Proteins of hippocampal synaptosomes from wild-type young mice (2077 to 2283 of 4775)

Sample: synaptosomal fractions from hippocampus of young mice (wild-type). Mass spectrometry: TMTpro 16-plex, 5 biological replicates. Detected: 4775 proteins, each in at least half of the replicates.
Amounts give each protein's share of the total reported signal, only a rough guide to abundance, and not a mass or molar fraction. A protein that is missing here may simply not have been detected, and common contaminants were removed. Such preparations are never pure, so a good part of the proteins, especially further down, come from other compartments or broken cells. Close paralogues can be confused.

Ndufa2: 79 ppm, known location: mitochondrion; Becn1: 79 ppm, known location: cytoplasm and Golgi; Fkbp3: 79 ppm, known location: nucleus; Apoo: 79 ppm, known location: mitochondrion and endoplasmic reticulum; Cnnm1: 79 ppm, known location: cell membrane; Washc2: 79 ppm, known location: early endosome membrane and cell membrane; Kiaa1671: 79 ppm; Eri3: 79 ppm; Pdzd8: 78 ppm, known location: endoplasmic reticulum; Cldn11: 78 ppm, known location: cell junction and tight junction; Pfas: 78 ppm, known location: cytoplasm; Cox5b: 78 ppm, known location: mitochondrion; Tsc1: 78 ppm, known location: lysosome and cytoplasm; Impdh2: 78 ppm, known location: cytoplasm and nucleus; Ddx17/Ddx5: 78 ppm, known location: nucleus and nucleolus.
Akt3: 78 ppm, known location: nucleus and cytoplasm; Ubqln1/Ubqln2: 78 ppm, known location: nucleus and cytoplasm; Mvb12b: 78 ppm, known location: endosome and late endosome membrane; Arfgef1: 78 ppm, known location: cytoplasm and perinuclear region; Aimp2: 78 ppm, known location: cytoplasm and cytosol; Fxr2: 77 ppm, known location: cytoplasm and cytoplasmic ribonucleoprotein granule; Rab33b: 77 ppm, known location: Golgi and preautophagosomal structure membrane; Cad: 77 ppm, known location: cytoplasm and nucleus; Lrba/Nbea: 77 ppm, known location: cell membrane and endoplasmic reticulum; Grpel1: 77 ppm, known location: mitochondrion; Dag1: 77 ppm, known location: secreted and extracellular space; Acads: 77 ppm, known location: mitochondrion; Jam3: 77 ppm, known location: cell membrane and cell junction; Xpo7: 77 ppm, known location: cytoplasm and nucleus; Cd9: 77 ppm, known location: cell membrane and membrane.
Me2: 77 ppm, known location: mitochondrion; Ado: 77 ppm; Tbcb: 77 ppm, known location: cytoplasm and cytoskeleton; Tars2: 77 ppm, known location: mitochondrion; Agfg2: 77 ppm; Wipi2: 77 ppm, known location: preautophagosomal structure membrane; Sae1: 77 ppm, known location: nucleus; Scn1a: 77 ppm, known location: cell membrane; Cacybp: 76 ppm, known location: nucleus and cytoplasm; Grhpr: 76 ppm; Ptp4a2/Ptp4a1: 76 ppm, known location: cell membrane and early endosome; Trappc5: 76 ppm, known location: Golgi and endoplasmic reticulum; Atxn2l: 76 ppm, known location: membrane and cytoplasm; Iap: 76 ppm; Cmtm5: 76 ppm, known location: membrane.
Mdga2: 76 ppm, known location: cell membrane; Cdipt: 76 ppm, known location: endoplasmic reticulum and cell membrane; Copg1/Copg2: 76 ppm, known location: cytoplasm and cytosol; Esyt2: 76 ppm, known location: cell membrane and endoplasmic reticulum; Clstn3: 76 ppm, known location: postsynaptic cell membrane and endoplasmic reticulum; Dnajc16: 76 ppm, known location: endoplasmic reticulum; Itm2b: 76 ppm, known location: Golgi and cell membrane; Inpp1: 76 ppm; Stk39: 76 ppm, known location: cytoplasm and nucleus; Nell2: 76 ppm, known location: secreted; Supv3l1: 76 ppm, known location: nucleus and mitochondrion; Erp44: 76 ppm, known location: endoplasmic reticulum; Caprin1: 76 ppm, known location: cytoplasm and cytoplasmic ribonucleoprotein granule; Ethe1: 76 ppm, known location: cytoplasm and nucleus; Fxyd6: 75 ppm, known location: cell membrane.
Trim32: 75 ppm, known location: cytoplasm; Gmpr: 75 ppm; Sms: 75 ppm; Tbcc: 75 ppm, known location: cytoplasm; Ube3b: 75 ppm, known location: postsynaptic density; Nacad: 75 ppm, known location: cytoplasm and nucleus; Sh3pxd2a: 75 ppm, known location: cytoplasm and cell projection; Adck1: 75 ppm, known location: mitochondrion; Cyth3: 75 ppm, known location: cytoplasm and cytosol; Slc7a5: 75 ppm, known location: apical cell membrane and cell membrane; Syngr1: 75 ppm, known location: cytoplasmic vesicle and secretory vesicle; Itpa: 75 ppm, known location: cytoplasm; Mif: 75 ppm, known location: secreted and cytoplasm; Wars2: 75 ppm, known location: mitochondrion; Dpp9: 75 ppm, known location: cytoplasm and cytosol.
Diaph2: 75 ppm; Lrrc47: 74 ppm; Mtfp1: 74 ppm, known location: mitochondrion; Cmip: 74 ppm, known location: nucleus and cytoplasm; Sdk2: 74 ppm, known location: cell membrane and synapse; Atl3/Atl1: 74 ppm, known location: endoplasmic reticulum; Ndufs6: 74 ppm, known location: mitochondrion; S1pr1: 74 ppm, known location: cell membrane and endosome; Rasgrf2: 74 ppm, known location: cytoplasm and cell membrane; Ophn1: 74 ppm, known location: postsynapse and presynapse; Gpc4: 74 ppm, known location: cell membrane and secreted; Lzts3: 74 ppm, known location: synapse and postsynaptic density; Cnnm2: 74 ppm, known location: cell membrane; Psmd14: 74 ppm; Synj2bp: 74 ppm, known location: mitochondrion and cytoplasm.
Tmem132a: 74 ppm, known location: Golgi and endoplasmic reticulum; Abcf1: 74 ppm, known location: cytoplasm and nucleus; Ap1s1: 73 ppm, known location: Golgi and cytoplasmic vesicle membrane; Mtnd5: 73 ppm, known location: mitochondrion; Sec14l2: 73 ppm, known location: cytoplasm and nucleus; Adcy2: 73 ppm, known location: membrane and cell membrane; Kifbp: 73 ppm, known location: cytoplasm and cytoskeleton; Sec11c: 73 ppm, known location: endoplasmic reticulum; Txndc5: 73 ppm, known location: endoplasmic reticulum; Cdk17: 73 ppm; Sgsm1: 73 ppm, known location: Golgi and cytoplasm; Scyl2: 73 ppm, known location: cytoplasmic vesicle and clathrin-coated vesicle; Tsc2: 73 ppm, known location: lysosome and cytoplasm; Jakmip1: 73 ppm, known location: cytoplasm and cytoskeleton; Ddx19a: 73 ppm, known location: cytoplasm and nucleus.
Fsd1l: 73 ppm; Pgap1: 73 ppm, known location: endoplasmic reticulum; Dctn3: 73 ppm, known location: cytoplasm and cytoskeleton; Brinp2: 72 ppm, known location: secreted; C2cd5: 72 ppm, known location: cytoplasmic vesicle membrane and cytoplasm; Limch1: 72 ppm, known location: cytoplasm and cytoskeleton; Nrgn: 72 ppm, known location: cytoplasm and synapse; Edc4: 72 ppm, known location: cytoplasm and p-body; Agpat1: 72 ppm, known location: endoplasmic reticulum; Rbsn: 72 ppm, known location: cell membrane and early endosome membrane; Cplx2/Cplx1: 72 ppm, known location: cytoplasm and cytosol; Magi3: 72 ppm, known location: cell membrane and cell junction; Serpinb6: 72 ppm, known location: cytoplasm; Rmnd1: 72 ppm, known location: mitochondrion; Mapk10: 72 ppm, known location: cytoplasm and membrane.
Mast1/Mast3: 72 ppm, known location: cell membrane and cytoplasm; Hnrnpa3: 71 ppm, known location: nucleus; Crot: 71 ppm, known location: peroxisome; Nae1: 71 ppm, known location: cell membrane; Lingo2/Lingo1: 71 ppm, known location: membrane; Vta1: 71 ppm, known location: cytoplasm and endosome membrane; Crocc: 71 ppm, known location: cytoplasm and cytoskeleton; Myo1d: 71 ppm, known location: cytoplasm and perikaryon; Itch: 71 ppm, known location: cell membrane and cytoplasm; Isca2: 71 ppm, known location: mitochondrion; Faim: 71 ppm, known location: cytoplasm; Ddrgk1: 71 ppm, known location: endoplasmic reticulum; Ddt: 71 ppm, known location: cytoplasm; Arhgap33: 70 ppm, known location: cell membrane; Pacsin2: 70 ppm, known location: cytoplasm and cytoskeleton.
Rmdn1: 70 ppm, known location: cytoplasm and cytoskeleton; Birc6: 70 ppm, known location: Golgi and endosome; Nfu1: 70 ppm, known location: mitochondrion and cytoplasm; Ppp1r12b: 70 ppm, known location: cytoplasm and cytoskeleton; Pofut2: 70 ppm, known location: endoplasmic reticulum and Golgi; Sqor: 70 ppm, known location: mitochondrion; Tbc1d24: 70 ppm, known location: cell membrane and cytoplasm; Amer2: 70 ppm, known location: cell membrane; Ap3s2: 70 ppm, known location: Golgi and cytoplasmic vesicle membrane; Tnpo2: 70 ppm, known location: cytoplasm and nucleus; Pbxip1: 70 ppm, known location: cytoplasm and cytoskeleton; Pdk1: 70 ppm, known location: mitochondrion; Suox: 69 ppm, known location: mitochondrion; Rab11fip2: 69 ppm, known location: cell membrane and recycling endosome membrane; Isyna1: 69 ppm, known location: cytoplasm.
Nt5m: 69 ppm, known location: mitochondrion; Rragb: 69 ppm, known location: cytoplasm and lysosome; Pcyox1l: 69 ppm, known location: secreted; Slc38a3: 69 ppm, known location: cell membrane and basolateral cell membrane; Os9: 69 ppm, known location: endoplasmic reticulum; Stx8: 69 ppm, known location: membrane; Myl6: 69 ppm; Rnf214/Tpm3/Tpm1: 69 ppm; Prpsap1/Prpsap2: 69 ppm; Ptpn5: 69 ppm, known location: endoplasmic reticulum and cytoplasm; Fmr1: 69 ppm, known location: cytoplasm and cytoplasmic ribonucleoprotein granule; Ndufa8: 69 ppm, known location: mitochondrion; Armt1: 69 ppm; Adam11: 68 ppm, known location: presynaptic cell membrane and perikaryon; Gipc1: 68 ppm, known location: cytoplasm and membrane.
Sec61b: 68 ppm, known location: endoplasmic reticulum; Cyth2: 68 ppm, known location: cell membrane and cytoplasm; Plxnd1: 68 ppm, known location: cell membrane and cell projection; Eml2: 68 ppm, known location: cytoplasm and cytoskeleton; Pnp: 68 ppm, known location: cytoplasm; Ubash3b: 68 ppm, known location: cytoplasm and nucleus; Zdhhc5: 68 ppm, known location: cell membrane; Astn2: 68 ppm, known location: membrane and perikaryon; Atp6ap1: 68 ppm, known location: endoplasmic reticulum and cytoplasmic vesicle; Arrb1: 68 ppm, known location: cytoplasm and nucleus; Cyp51a1: 68 ppm, known location: endoplasmic reticulum and microsome membrane; Cmtm4: 68 ppm, known location: membrane; Ptprt: 68 ppm, known location: membrane; Dhx30: 68 ppm, known location: cytoplasm and mitochondrion; Arih1: 68 ppm, known location: cytoplasm and nucleus.
Ghitm: 68 ppm, known location: mitochondrion; Dtd1: 68 ppm, known location: nucleus and cytoplasm; Pafah1b2: 67 ppm, known location: cytoplasm; Gtf2i: 67 ppm, known location: cytoplasm and nucleus; Clpx: 67 ppm, known location: mitochondrion; Rgs12: 67 ppm, known location: nucleus and cytoplasm; Efr3a: 67 ppm, known location: cell membrane and cytoplasm; Purg: 67 ppm, known location: nucleus; Pip4k2c: 67 ppm, known location: endoplasmic reticulum and cytoplasm; Pex5: 67 ppm, known location: cytoplasm and cytosol; Ntng1: 67 ppm, known location: cell membrane; Yars2: 67 ppm, known location: mitochondrion; Gmds: 67 ppm; Elob: 67 ppm, known location: nucleus; Uchl5: 67 ppm, known location: cytoplasm and nucleus.
Trpv2: 67 ppm, known location: cell membrane and cytoplasm; Rab11fip5: 67 ppm, known location: cytoplasm and recycling endosome membrane; Ehd4/Ehd3: 67 ppm, known location: early endosome membrane and recycling endosome membrane; Sez6l: 67 ppm, known location: cell membrane and endoplasmic reticulum; Kcna3: 67 ppm, known location: cell membrane; Pak5: 67 ppm, known location: mitochondrion and cytoplasm; Necap2: 67 ppm, known location: cytoplasmic vesicle and clathrin-coated vesicle membrane; Slc22a23: 67 ppm, known location: membrane; Golm2: 67 ppm, known location: membrane; Celf4: 67 ppm, known location: nucleus and cytoplasm; Tspan7: 67 ppm, known location: membrane; M6pr: 67 ppm, known location: lysosome.